## VAC14 VAC14 component of PIKFYVE complex in Chlorocebus sabaeus

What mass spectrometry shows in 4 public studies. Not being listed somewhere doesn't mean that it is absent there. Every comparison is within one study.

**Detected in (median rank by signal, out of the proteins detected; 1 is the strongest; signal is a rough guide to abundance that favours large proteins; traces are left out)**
- Vero E6 cells; no. 1500 of 5100 (2 studies, 1100 to 1900)
- Vero E6 cells (Chlorocebus sabaeus with Severe acute respiratory syndrome coronavirus 2); no. 1700 of 4400 (3 studies, 1500 to 2300)
- COS-7 cells; no. 4100 of 7900 (1 study)